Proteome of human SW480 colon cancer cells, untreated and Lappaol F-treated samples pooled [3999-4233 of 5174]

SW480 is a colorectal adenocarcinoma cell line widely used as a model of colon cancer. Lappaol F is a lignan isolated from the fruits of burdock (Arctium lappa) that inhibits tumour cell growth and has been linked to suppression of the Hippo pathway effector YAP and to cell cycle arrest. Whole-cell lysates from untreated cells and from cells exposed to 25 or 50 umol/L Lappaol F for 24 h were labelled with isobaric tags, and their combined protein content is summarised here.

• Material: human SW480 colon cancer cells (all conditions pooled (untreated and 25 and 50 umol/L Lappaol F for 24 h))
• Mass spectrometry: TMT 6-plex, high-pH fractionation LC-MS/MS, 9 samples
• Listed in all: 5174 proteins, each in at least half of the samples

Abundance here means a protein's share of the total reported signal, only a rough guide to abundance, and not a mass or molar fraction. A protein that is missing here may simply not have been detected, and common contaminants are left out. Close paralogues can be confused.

| Rank | Symbol | Abundance (ppm) | Found in |
| --- | --- | --- | --- |
| 3999 | ARHGAP8 | 33 | 6/9 |
| 4000 | IFIT5/IFIT1 | 33 | 9/9 |
| 4001 | BCL10 | 33 | 9/9 |
| 4002 | SUDS3 | 33 | 6/9 |
| 4003 | ARHGAP5 | 33 | 6/9 |
| 4004 | MOB2 | 33 | 9/9 |
| 4005 | MGMT | 33 | 9/9 |
| 4006 | DYNC2I2 | 33 | 9/9 |
| 4007 | GPX4 | 33 | 9/9 |
| 4008 | RAP1A | 33 | 6/9 |
| 4009 | CD151 | 33 | 9/9 |
| 4010 | POLE4 | 33 | 9/9 |
| 4011 | PTGR2 | 33 | 9/9 |
| 4012 | METTL8 | 33 | 9/9 |
| 4013 | ITSN1 | 33 | 9/9 |
| 4014 | THOC5 | 33 | 9/9 |
| 4015 | RECQL5 | 33 | 9/9 |
| 4016 | ELMOD2 | 33 | 6/9 |
| 4017 | HSBP1 | 33 | 9/9 |
| 4018 | AAK1 | 33 | 9/9 |
| 4019 | POLE3 | 33 | 9/9 |
| 4020 | COX15 | 33 | 9/9 |
| 4021 | FAHD2A/FAHD2B | 33 | 9/9 |
| 4022 | FAHD1 | 33 | 6/9 |
| 4023 | TBC1D17 | 33 | 6/9 |
| 4024 | NDUFAF1 | 33 | 9/9 |
| 4025 | DNPH1 | 33 | 9/9 |
| 4026 | CCDC85B | 33 | 6/9 |
| 4027 | UAP1 | 33 | 9/9 |
| 4028 | POLR3D | 33 | 9/9 |
| 4029 | PDPK1/PDPK2P | 33 | 9/9 |
| 4030 | DLGAP4 | 32 | 9/9 |
| 4031 | ERAL1 | 32 | 9/9 |
| 4032 | FMNL2 | 32 | 9/9 |
| 4033 | RNF141 | 32 | 6/9 |
| 4034 | BRCC3 | 32 | 6/9 |
| 4035 | HAUS7 | 32 | 6/9 |
| 4036 | YPEL5 | 32 | 6/9 |
| 4037 | RHOT1 | 32 | 9/9 |
| 4038 | DDRGK1 | 32 | 9/9 |
| 4039 | CCNE1 | 32 | 6/9 |
| 4040 | ABR | 32 | 9/9 |
| 4041 | IRAK1 | 32 | 9/9 |
| 4042 | YJU2 | 32 | 9/9 |
| 4043 | SELENOI | 32 | 6/9 |
| 4044 | STMN3 | 32 | 9/9 |
| 4045 | RALB | 32 | 9/9 |
| 4046 | TENT4B | 32 | 9/9 |
| 4047 | XPNPEP3 | 32 | 9/9 |
| 4048 | NVL | 32 | 9/9 |
| 4049 | KIAA1191 | 32 | 9/9 |
| 4050 | SPG11 | 32 | 9/9 |
| 4051 | DHX40 | 32 | 9/9 |
| 4052 | CIAO2A | 32 | 6/9 |
| 4053 | BUB1 | 32 | 9/9 |
| 4054 | MDP1 | 32 | 9/9 |
| 4055 | SCRN2 | 32 | 9/9 |
| 4056 | WDFY3 | 32 | 9/9 |
| 4057 | ANKRD28 | 32 | 9/9 |
| 4058 | LZTFL1 | 32 | 9/9 |
| 4059 | NTPCR | 32 | 9/9 |
| 4060 | SLC25A20 | 32 | 9/9 |
| 4061 | SIPA1L1 | 32 | 9/9 |
| 4062 | SCLY | 32 | 6/9 |
| 4063 | MPHOSPH6 | 32 | 6/9 |
| 4064 | HSCB | 32 | 9/9 |
| 4065 | METTL16 | 32 | 9/9 |
| 4066 | DERPC | 32 | 6/9 |
| 4067 | MSL1 | 32 | 9/9 |
| 4068 | GHITM | 32 | 6/9 |
| 4069 | PRCC | 31 | 9/9 |
| 4070 | RHPN2 | 31 | 9/9 |
| 4071 | IMPACT | 31 | 9/9 |
| 4072 | BOLA3 | 31 | 6/9 |
| 4073 | SPIRE1 | 31 | 9/9 |
| 4074 | AUH | 31 | 9/9 |
| 4075 | SETD1A | 31 | 9/9 |
| 4076 | DPH7 | 31 | 9/9 |
| 4077 | FHIP2A | 31 | 6/9 |
| 4078 | NFYA | 31 | 6/9 |
| 4079 | ZMAT2 | 31 | 9/9 |
| 4080 | BRWD1 | 31 | 6/9 |
| 4081 | MBD1 | 31 | 6/9 |
| 4082 | DNAJB14 | 31 | 9/9 |
| 4083 | RBBP9 | 31 | 6/9 |
| 4084 | MTFR1L | 31 | 9/9 |
| 4085 | ZFPL1 | 31 | 9/9 |
| 4086 | ANKRD40 | 31 | 6/9 |
| 4087 | DOCK1 | 31 | 6/9 |
| 4088 | SAMD1 | 31 | 9/9 |
| 4089 | MAP2K7 | 31 | 9/9 |
| 4090 | GLT8D1 | 31 | 6/9 |
| 4091 | UBR1 | 31 | 9/9 |
| 4092 | INTS2 | 31 | 9/9 |
| 4093 | TPBG | 31 | 9/9 |
| 4094 | STBD1 | 31 | 6/9 |
| 4095 | UNG | 31 | 9/9 |
| 4096 | MFF | 31 | 9/9 |
| 4097 | MTIF2 | 31 | 9/9 |
| 4098 | STAU2 | 31 | 9/9 |
| 4099 | ARMH3 | 31 | 6/9 |
| 4100 | LAMP2 | 31 | 6/9 |
| 4101 | HIF1AN | 31 | 9/9 |
| 4102 | MIS12 | 31 | 6/9 |
| 4103 | CEP250 | 31 | 9/9 |
| 4104 | STOM | 31 | 9/9 |
| 4105 | SMYD3 | 31 | 6/9 |
| 4106 | CPVL | 31 | 9/9 |
| 4107 | TTC38 | 31 | 6/9 |
| 4108 | FRA10AC1 | 31 | 6/9 |
| 4109 | KTI12 | 31 | 6/9 |
| 4110 | KLHL12 | 31 | 6/9 |
| 4111 | PHF23 | 31 | 9/9 |
| 4112 | RBMS1/RBMS2/RBMS3 | 31 | 9/9 |
| 4113 | MECP2 | 31 | 6/9 |
| 4114 | MRPS18B | 30 | 9/9 |
| 4115 | GDAP1 | 30 | 6/9 |
| 4116 | RPAP2 | 30 | 9/9 |
| 4117 | N4BP1 | 30 | 9/9 |
| 4118 | SPAG7 | 30 | 9/9 |
| 4119 | TSPAN9 | 30 | 9/9 |
| 4120 | EFR3A | 30 | 9/9 |
| 4121 | RIN1 | 30 | 9/9 |
| 4122 | AP2S1 | 30 | 6/9 |
| 4123 | ZFP91 | 30 | 9/9 |
| 4124 | WASHC2C/WASHC2A | 30 | 6/9 |
| 4125 | MLLT1 | 30 | 9/9 |
| 4126 | CHAC2 | 30 | 9/9 |
| 4127 | TAF6L | 30 | 9/9 |
| 4128 | NIT1 | 30 | 9/9 |
| 4129 | ABHD14B | 30 | 9/9 |
| 4130 | CLK3 | 30 | 9/9 |
| 4131 | KIAA1143 | 30 | 9/9 |
| 4132 | PLP2 | 30 | 9/9 |
| 4133 | ADO | 30 | 9/9 |
| 4134 | KANK2 | 30 | 9/9 |
| 4135 | METTL5 | 30 | 9/9 |
| 4136 | PREB | 30 | 9/9 |
| 4137 | CRTAP | 30 | 9/9 |
| 4138 | RPP30 | 30 | 9/9 |
| 4139 | LANCL2 | 30 | 9/9 |
| 4140 | AMFR | 30 | 9/9 |
| 4141 | ALG2 | 30 | 9/9 |
| 4142 | NXT1/NXT2 | 30 | 9/9 |
| 4143 | PDF | 30 | 9/9 |
| 4144 | MIEN1 | 30 | 9/9 |
| 4145 | AHCYL2 | 30 | 9/9 |
| 4146 | TWNK | 30 | 9/9 |
| 4147 | RSBN1L | 30 | 6/9 |
| 4148 | GNPDA2 | 30 | 9/9 |
| 4149 | EIF4EBP1 | 30 | 9/9 |
| 4150 | PRPF38A | 30 | 9/9 |
| 4151 | VPS53 | 30 | 6/9 |
| 4152 | OSMR | 30 | 9/9 |
| 4153 | PPM1L | 30 | 9/9 |
| 4154 | VPS8 | 30 | 9/9 |
| 4155 | FHL1 | 30 | 6/9 |
| 4156 | CNNM2 | 30 | 6/9 |
| 4157 | MED28 | 30 | 6/9 |
| 4158 | RPUSD2 | 30 | 9/9 |
| 4159 | MCAM | 30 | 9/9 |
| 4160 | BCAR1 | 30 | 9/9 |
| 4161 | KIAA0319L | 30 | 9/9 |
| 4162 | BMI1/PCGF2 | 30 | 9/9 |
| 4163 | ZNF460 | 30 | 9/9 |
| 4164 | TAF5L | 29 | 6/9 |
| 4165 | ARL6IP4 | 29 | 9/9 |
| 4166 | FAM32A | 29 | 6/9 |
| 4167 | MGAT1 | 29 | 9/9 |
| 4168 | FHIP1B | 29 | 9/9 |
| 4169 | ATRN | 29 | 9/9 |
| 4170 | RBP7 | 29 | 6/9 |
| 4171 | C19orf53 | 29 | 9/9 |
| 4172 | DBR1 | 29 | 9/9 |
| 4173 | NOL9 | 29 | 9/9 |
| 4174 | IBA57 | 29 | 9/9 |
| 4175 | MRPL16 | 29 | 9/9 |
| 4176 | AMMECR1L | 29 | 6/9 |
| 4177 | PPP2R5C | 29 | 9/9 |
| 4178 | RWDD4 | 29 | 9/9 |
| 4179 | RP9 | 29 | 6/9 |
| 4180 | ZCCHC17 | 29 | 9/9 |
| 4181 | RAD51C | 29 | 9/9 |
| 4182 | UNK | 29 | 6/9 |
| 4183 | CASC3 | 29 | 9/9 |
| 4184 | PHYH | 29 | 6/9 |
| 4185 | BCS1L | 29 | 9/9 |
| 4186 | SLC39A10 | 29 | 9/9 |
| 4187 | PDP2 | 29 | 6/9 |
| 4188 | TAF9B | 29 | 6/9 |
| 4189 | BABAM2 | 29 | 9/9 |
| 4190 | RHOG | 29 | 6/9 |
| 4191 | APAF1 | 29 | 9/9 |
| 4192 | MRPS16 | 29 | 9/9 |
| 4193 | WDR41 | 29 | 6/9 |
| 4194 | C3orf38 | 28 | 9/9 |
| 4195 | C1GALT1 | 28 | 6/9 |
| 4196 | MISP | 28 | 9/9 |
| 4197 | ULBP3 | 28 | 6/9 |
| 4198 | ESS2 | 28 | 9/9 |
| 4199 | DHX37 | 28 | 9/9 |
| 4200 | CHMP3 | 28 | 9/9 |
| 4201 | PLEKHM2 | 28 | 6/9 |
| 4202 | LSM3 | 28 | 9/9 |
| 4203 | FIS1 | 28 | 6/9 |
| 4204 | RAB25 | 28 | 6/9 |
| 4205 | CENPE | 28 | 6/9 |
| 4206 | SLFN5 | 28 | 9/9 |
| 4207 | SRXN1 | 28 | 9/9 |
| 4208 | ELL | 28 | 9/9 |
| 4209 | CEP97 | 28 | 9/9 |
| 4210 | MRPS33 | 28 | 9/9 |
| 4211 | ZNF280D | 28 | 6/9 |
| 4212 | BLTP3A | 28 | 9/9 |
| 4213 | BCL2L13 | 28 | 6/9 |
| 4214 | FARP1 | 28 | 9/9 |
| 4215 | VRK3 | 28 | 9/9 |
| 4216 | STXBP3 | 28 | 9/9 |
| 4217 | TMEM132A | 28 | 6/9 |
| 4218 | NECTIN2 | 28 | 9/9 |
| 4219 | MAFG/MAFK | 28 | 6/9 |
| 4220 | MGAT5 | 28 | 9/9 |
| 4221 | COPRS | 28 | 9/9 |
| 4222 | ACTR8 | 28 | 9/9 |
| 4223 | NUBP2 | 28 | 9/9 |
| 4224 | DHX35 | 28 | 6/9 |
| 4225 | MICAL1 | 28 | 9/9 |
| 4226 | EPHB2 | 28 | 9/9 |
| 4227 | MICU2 | 28 | 6/9 |
| 4228 | ZNF768 | 28 | 6/9 |
| 4229 | BDH1 | 28 | 6/9 |
| 4230 | CEP85 | 28 | 6/9 |
| 4231 | RAD23A | 28 | 9/9 |
| 4232 | ZSWIM8 | 28 | 9/9 |
| 4233 | AFF4 | 28 | 9/9 |